# Homo sapiens Cell division cycle-associated protein 3 (CDCA3) (entries 1 to 176 of 352)

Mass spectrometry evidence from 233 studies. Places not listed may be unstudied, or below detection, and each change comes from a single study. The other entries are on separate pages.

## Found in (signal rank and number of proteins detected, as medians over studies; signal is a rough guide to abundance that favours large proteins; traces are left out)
• 2-cell embryo	no. 350 of 6100 (1 study)
• germinal vesicle oocytes	no. 460 of 6000 (1 study)
• SW1990 cells	no. 1700 of 7000 (1 study)
• BeWo b30 cells	no. 1500 of 4000 (1 study)
• NCI-H23 cells	no. 2000 of 6100 (2 studies, 1800 to 2100)
• PANC-1 cells	no. 2500 of 7800 (3 studies, 1500 to 3200)
• A549 cells (Homo sapiens with Influenza A virus)	no. 2800 of 8600 (1 study)
• skeletal muscle fibers	no. 1800 of 3200 (1 study)
• SQ20B cells	no. 1800 of 3200 (1 study)
• BT-20 cells	no. 3100 of 8100 (1 study)
• SNU-C5 cells (Homo sapiens with Escherichia coli)	no. 3400 of 9100 (1 study)
• JSQ-3 cells	no. 2000 of 3300 (1 study)
• SNU-C5 cells	no. 3200 of 8000 (1 study)
• HaCaT cells (Homo sapiens with Human alphaherpesvirus 1)	no. 3000 of 6600 (1 study)
• 1321N1 cells	no. 3800 of 11000 (1 study)
• 22Rv1 cells	no. 3200 of 7300 (1 study)
• HMEC-1 cells	no. 2100 of 3300 (1 study)
• SCC61 cells	no. 2100 of 3300 (1 study)
• HCCLM3 cells	no. 2800 of 5800 (1 study)
• HEL cells	no. 2800 of 5500 (1 study)
• HPAC cells	no. 3000 of 6100 (1 study)
• 1BR3-hTERT cells	no. 3300 of 7400 (1 study)
• K029A cells	no. 3200 of 6600 (1 study)
• DAOY cells	no. 3300 of 7000 (1 study)
• GAMG cells	no. 3400 of 7400 (1 study)
• embryonic stem cells	no. 3600 of 8100 (2 studies, 3000 to 4300)
• SUM159PT cells	no. 3500 of 7200 (1 study)
• A549 cells	no. 3600 of 7300 (5 studies, 2800 to 5400)
• AC16 cells (Homo sapiens with Severe acute respiratory syndrome coronavirus 2)	no. 2800 of 4400 (1 study)
• Huh7 cells (Homo sapiens with SARS coronavirus)	no. 3400 of 6500 (1 study)
• HCT116 cells	no. 3800 of 8100 (6 studies, 2700 to 6000)
• U937 cells	no. 3300 of 5800 (2 studies, 2400 to 4100)
• A431 cells	no. 3800 of 8000 (2 studies, 2500 to 5200)
• Flp-In 293 cells	no. 3800 of 7700 (1 study)
• HT-29 cells	no. 3700 of 7500 (3 studies, 3700 to 5900)
• OVCAR-8 cells	no. 3500 of 6600 (1 study)
• Caco-2 cells (Homo sapiens with Severe acute respiratory syndrome coronavirus 2)	no. 3000 of 4900 (3 studies, 2500 to 4900)
• MelJuSo cells	no. 3600 of 6700 (1 study)
• MOLT-4 cells	no. 3400 of 6100 (1 study)
• U2OS cells	no. 3900 of 7600 (7 studies, 2200 to 5200)
• fibroblasts (Homo sapiens with Murine respirovirus)	no. 3800 of 7300 (1 study)
• fibroblasts	no. 3800 of 7300 (1 study)
• foreskin fibroblasts	no. 3900 of 7200 (1 study)
• HL-60 cells	no. 3500 of 5900 (1 study)
• LS1034 cells	no. 4000 of 7900 (1 study)
• A549 cells (Homo sapiens with Simian adenovirus Y25 with Severe acute respiratory syndrome coronavirus 2)	no. 3600 of 6400 (1 study)
• T-REx-293 cells	no. 4300 of 8900 (1 study)
• MDA-MB-231 cells	no. 3700 of 6400 (11 studies, middle half 2700 to 4400)
• SK-MEL-28 cells	no. 4800 of 11000 (1 study)
• HEK293 cells	no. 4000 of 7200 (15 studies, middle half 2900 to 4700)
• Huh7 cells (Homo sapiens with Severe acute respiratory syndrome coronavirus 2)	no. 3600 of 5900 (2 studies, 2700 to 4500)
• HepG2 cells	no. 3800 of 6600 (2 studies, 3100 to 4500)
• MFM223 and MDA-MB-231 cells	no. 3900 of 6900 (1 study)
• HaCaT cells	no. 4300 of 8400 (3 studies, 2700 to 6500)
• SK-N-BE(2)-C cells	no. 3200 of 4700 (1 study)
• gastric cancer cell lines	no. 4100 of 7500 (1 study)
• K562 cells	no. 4100 of 7600 (8 studies, middle half 3500 to 4900)
• SU.86.86 cells	no. 4200 of 7900 (1 study)
• NT2-D1 cells	no. 3400 of 5000 (1 study)
• melanoma cells	no. 4100 of 7400 (1 study)
• SW620 cells	no. 4100 of 7200 (1 study)
• SW480 cells	no. 4500 of 8800 (2 studies, 4400 to 4600)
• ovarian clear cell carcinoma cells	no. 3800 of 6100 (1 study)
• NB1 cells	no. 4400 of 8300 (2 studies, 3800 to 5100)
• Caco-2 cells	no. 3800 of 5900 (2 studies, 2700 to 4900)
• Huh7 cells	no. 4400 of 7900 (6 studies, 2000 to 4800)
• cultured cancer cells	no. 4500 of 8300 (1 study)
• UM-UC-3 cells	no. 3500 of 5200 (1 study)
• BLM cells	no. 4300 of 7700 (1 study)
• Ramos cells	no. 4100 of 6800 (1 study)
• LPS141 cells	no. 4100 of 6600 (1 study)
• EBC-1 cells	no. 4200 of 7100 (1 study)
• cancer cell lines	no. 4100 of 6600 (1 study)
• HUVEC-CS cells	no. 3900 of 5900 (1 study)
• Ewing sarcoma cells	no. 4300 of 7300 (1 study)
• embryoid bodies	no. 4300 of 7200 (1 study)
• induced pluripotent stem cells	no. 4500 of 7900 (6 studies, 3300 to 5200)
• RKO cells	no. 4300 of 7200 (2 studies, 3800 to 4900)
• NALM-6 cells	no. 4600 of 8100 (1 study)
• JeKo-1 cells	no. 3800 of 5500 (1 study)
• GP2d cells	no. 4200 of 6700 (1 study)
• 293T cells (Homo sapiens with Severe acute respiratory syndrome coronavirus 2)	no. 4500 of 7600 (1 study)
• A375 cells	no. 4300 of 6800 (5 studies, 2500 to 5600)
• cultured breast cell line	no. 4300 of 6900 (1 study)
• luminal progenitor cells	no. 4000 of 5800 (1 study)
• 293T cells	no. 4600 of 7600 (1 study)
• COR-L24 cells	no. 4900 of 8500 (1 study)
• KBM-7 cells	no. 4600 of 7500 (1 study)
• LNCaP AI cells	no. 4400 of 6700 (1 study)
• lymphoma cell lines	no. 5100 of 9100 (1 study)
• cervical squamous cell carcinoma cells	no. 4300 of 6300 (1 study)
• NCI-H2030 cells	no. 4800 of 7900 (1 study)
• MM.1S cells	no. 4800 of 7600 (2 studies, 4300 to 5200)
• HAP1 cells	no. 4700 of 7200 (7 studies, 2800 to 5200)
• T-ALL cells	no. 4700 of 7500 (1 study)
• SNU-423 cells	no. 4600 of 6600 (1 study)
• CD4+ T cells	no. 5000 of 7700 (2 studies, 4600 to 5400)
• SEM cells	no. 5100 of 8100 (1 study)
• MDA-MB-468 cells	no. 5900 of 11000 (1 study)
• trophectoderm-like cells	no. 5300 of 8600 (1 study)
• HEK293T cells	no. 4900 of 7300 (11 studies, middle half 3900 to 5400)
• LS180 cells	no. 6100 of 11000 (1 study)
• iPSC-derived neuronal cells	no. 5100 of 7600 (1 study)
• HT-1080 cells	no. 5500 of 8900 (1 study)
• OCI-Ly1 cells	no. 5200 of 7900 (1 study)
• PC-3 cells	no. 5100 of 7500 (2 studies, 5100 to 5200)
• MCF7 cells	no. 5200 of 7900 (4 studies, 4600 to 5300)
• Calu-3 cells (Homo sapiens with Severe acute respiratory syndrome coronavirus 2)	no. 5100 of 7400 (1 study)
• U-87 MG cells	no. 5100 of 7400 (1 study)
• HEK293 Flp-In cells	no. 5500 of 8400 (1 study)
• Jurkat cells	no. 5600 of 8800 (2 studies, 5600 to 5700)
• JJN-3 cells	no. 5500 of 8400 (1 study)
• prostate cancer cells	no. 5900 of 9600 (1 study)
• KYSE-270 cells	no. 5500 of 8300 (1 study)
• OPM-2 cells	no. 5500 of 8100 (1 study)
• DLD-1 cells	no. 6000 of 9300 (2 studies, 5600 to 6500)
• D283 Med cells	no. 6100 of 9600 (1 study)
• NCI-H929 cells	no. 5900 of 8500 (1 study)
• iPSC-derived cardiomyocytes	no. 7400 of 11000 (1 study)

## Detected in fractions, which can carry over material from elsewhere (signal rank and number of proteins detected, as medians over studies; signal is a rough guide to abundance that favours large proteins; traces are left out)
• HEK293T cells, extracellular vesicles	no. 1100 of 4200 (1 study)

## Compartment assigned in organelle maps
• plasma membrane (UniProt gives cytoplasm and cytosol)	U2OS cells, HEK293 cells, CFBE41o- cells

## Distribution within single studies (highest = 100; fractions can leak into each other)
• haematopoietic and lymphoid cancer cell lines 100, esophagus cancer cell lines 73, endometrium cancer cell lines 71, prostate cancer cell lines 66, down to thyroid cancer cells 19
• HCC1954 cells 100, BT-549 cells 85, HCC1937 cells 85, HCC1187 cells 78, down to MCF7 cells 51
• SUM149PT cells 100, BT-20 cells 98, HCC38 cells 66, CAL-51 cells 62, down to T47D cells 33
• HCC1937 cells 100, BT-549 cells 89, MDA-MB-231 cells 58, MDA-MB-468 cells 51, down to SUM185PE cells 33
• SU.86.86 cells 100, COR-L24 cells 83, KYSE-270 cells 44, TT cells 37
• HuH-6 cells 100, PH5CH hepatocytes 81, HLE cells 77, Huh7 cells 74, down to SNU-182 cells 11
• SW1990 cells 100, HPAC cells 34, MIA PaCa-2 cells 24, PANC-1 cells 19, down to AsPC-1 cells 8
• PH5CH-LTm cells 100, Huh-6 cells 91, PH5CM-LTb1 cells 88, PH5CH cells 74, down to SNU-182 cells 10

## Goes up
• thalidomide-degrader-resistant vs parental [human A1847 ovarian cancer cells]: 1.6x (n=4)
• Sendai virus (8 h) vs uninfected [human fibroblast cells]: 1.4x (n=2)
• BRG1 knockout after 8 months vs early time point [human HCT116 colorectal cancer cells]: 1.4x (n=2)
• COX6B1 knockout vs wild type [human HEK293 cells]: 1.6x (n=3)
• chronic heat stress 39 °C for 1 day vs 37 °C, wild type [human HEK293T cells]: 2.4x (n=3)
• chronic heat stress 39 °C for 1 day vs 37 °C, Hsp90α knockout [human HEK293T cells]: 2.2x (n=3)
• MG132 vs DMSO in complete medium [human HEK293T cells]: 1.6x (n=4)
• MLN4924 vs DMSO in complete medium [human HEK293T cells]: 3.9x (n=4)
• MG132 vs DMSO in cysteine-free medium [human HEK293T cells]: 1.6x (n=4)
• MLN4924 vs DMSO in cysteine-free medium [human HEK293T cells]: 3.7x (n=4)
• Torin2 (24 h) vs DMSO [human HMC3 microglial cells]: 1.9x (n=3)
• NCGC-6782 (1 µM, 24 h) vs DMSO [human HT-1080 cells]: 4.5x (n=4)
• 10 h (G2) vs 0 h after release from palbociclib arrest [human hTERT-RPE-1 cells synchronised with palbociclib]: 2.7x (n=2)
• 15 h (M/early G1) vs 0 h after release from palbociclib arrest [human hTERT-RPE-1 cells synchronised with palbociclib]: 4x (n=2)
• SARS-CoV infection (24 h) vs mock [human Huh7 hepatoma cells]: 1.4x (n=3)
• DMAG-17 (3 days) vs untreated [proliferative early-passage human IMR90 lung fibroblasts]: 1.5x (n=3)
• JC polyomavirus infection (day 21) vs mock infection [small extracellular vesicles from the supernatant of human iPSC-derived astrocytes]: 3.9x (n=4)
• JC polyomavirus infection (day 28) vs mock infection [small extracellular vesicles from the supernatant of human iPSC-derived astrocytes]: quantified only in JCPyV D28 (n=4)
• pitavastatin plus GGPP vs pitavastatin alone, in BRAF-inhibitor resistant cells [human K029A melanoma cells]: 2x (n=3)
• MYLIP knockdown vs non-targeting control [lysosomes isolated by Lyso-IP from human K562 CRISPRi cells (total lysosomal extract)]: 1.6x (n=3)
• ATP6V1E1 knockdown vs non-targeting control [lysosomes isolated by Lyso-IP from human K562 CRISPRi cells (total lysosomal extract)]: 1.8x (n=3)
• tamoxifen-resistant (TAMR) vs parental, both serum-starved and unstimulated [human MCF7 breast cancer cells]: 2.5x (n=3)
• tamoxifen-resistant (TAMR) cells with 4-hydroxytamoxifen vs parental cells in normal medium [human MCF7 breast cancer cells]: 1.8x (n=3)
• cisplatin-resistant vs cisplatin-sensitive [human MDA-MB-231 triple-negative breast cancer cells]: 2.4x (n=3)
• talazoparib (50 nM, 48 h) vs DMSO [human MEL202 uveal melanoma cells with SF3B1 R625G mutation]: 1.8x (n=3)
• wheldone (1 µM, 24 h) vs DMSO [human OV231 ovarian cancer cells]: 1.6x (n=3)
• 5 uM brequinar (24 h) vs DMSO [human PaTu-8902 pancreatic cancer cells]: 1.4x (n=3)
• 500 nM brequinar (7 days) vs DMSO [human PaTu-8902 pancreatic cancer cells]: 1.5x (n=3)
• 5 uM brequinar (7 days) vs DMSO [human PaTu-8902 pancreatic cancer cells]: 1.9x (n=3)
• JNJ-64619178 plus indisulam (96 h) vs DMSO [human PSN1 pancreatic cancer cells]: 1.9x (n=8)
• 500 nM decitabine vs untreated [human SKOV3-IP1 ovarian cancer cells]: 2.4x (n=3)
• MZ1-resistant vs parental [human SUM159 breast cancer cells]: 2.4x (n=4)
• temozolomide for 3 days vs untreated [human U251 glioblastoma cells under continuous temozolomide treatment]: 1.6x (n=5)
• temozolomide for 6 days vs untreated [human U251 glioblastoma cells under continuous temozolomide treatment]: 2.4x (n=5)
• temozolomide for 10 days vs untreated [human U251 glioblastoma cells under continuous temozolomide treatment]: 1.5x (n=5)
• temozolomide for 21 days vs untreated [human U251 glioblastoma cells under continuous temozolomide treatment]: 1.6x (n=5)

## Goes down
• 6 Gy irradiation (48 h) vs untreated, in PBRM1 knockout cells [human 1BR3-hTERT immortalized fibroblasts]: 2.3x (n=2)
• gemcitabine plus JNK-IN-8 vs gemcitabine alone [human A375 melanoma cells]: 1.5x (n=3)
• vemurafenib (24 h) vs untreated [human A375 melanoma cells]: 2x (n=3)
• riboflavin-deficient vs 1 µM riboflavin medium, 144 h [human A375 melanoma cells]: 1.8x (n=5)
• gefitinib (24 h) vs untreated, both with control siRNA [human A431 epidermoid carcinoma cells]: 1.4x (n=3)
• gefitinib (48 h) vs untreated, both with control siRNA [human A431 epidermoid carcinoma cells]: 1.8x (n=3)
• influenza A virus infection (18 h) vs mock [human A549 cells]: 3x (n=3)
• tubercidin vs DMSO, SARS-CoV infected [human A549-ACE2 cells]: quantified only in SARS-CoV DMSO (n=4)
• tubercidin vs DMSO, SARS-CoV-2 infected [human A549-ACE2 cells]: quantified only in SARS-CoV-2 DMSO (n=4)
• triciribine (6 h) vs DMSO (6 h) [human ALL-SIL T-cell acute lymphoblastic leukemia cells]: 1.4x (n=4)